Uncharacterized protein (MMP0765) in Methanococcus maripaludis

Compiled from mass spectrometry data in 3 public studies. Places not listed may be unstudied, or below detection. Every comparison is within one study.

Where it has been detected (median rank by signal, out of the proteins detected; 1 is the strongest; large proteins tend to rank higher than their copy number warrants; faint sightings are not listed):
cultured cells — rank 390 of 730 (3 studies, 370 to 670)
cultured cells (Methanococcus maripaludis with Desulfovibrio vulgaris) — rank 1800 of 3000 (1 study)

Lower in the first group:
syntrophic coculture of Methanococcus maripaludis and Desulfovibrio vulgaris; HR2 coculture sample 1000 vs ancestral coculture: 9.2x (n=5)